rplA – Large ribosomal subunit protein uL1 in Clostridioides difficile [Q18CE9]

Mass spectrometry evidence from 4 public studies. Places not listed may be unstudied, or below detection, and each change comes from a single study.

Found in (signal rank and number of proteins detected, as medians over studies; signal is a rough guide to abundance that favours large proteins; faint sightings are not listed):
- cultured cells (Clostridioides difficile with Agathobacter rectalis): rank 14 of 1700 (1 study)
- cultured cells: rank 52 of 1600 (3 studies, 42 to 61)
- spores: rank 180 of 1100 (1 study)

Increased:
- Clostridioides difficile 630 grown anaerobically in mGAM medium; co-culture with Agathobacter rectalis vs mono-culture: 2x (n=4)